## Sus scrofa Cytosolic arginine sensor for mTORC1 subunit 1 (CASTOR1)

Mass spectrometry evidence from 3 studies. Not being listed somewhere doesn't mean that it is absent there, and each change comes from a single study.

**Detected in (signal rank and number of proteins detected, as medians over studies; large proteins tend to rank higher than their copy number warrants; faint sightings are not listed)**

- pancreas [no. 3500 of 6900 (1 study)]
- lung [no. 2900 of 4600 (1 study)]
- pituitary gland [no. 4200 of 6400 (1 study)]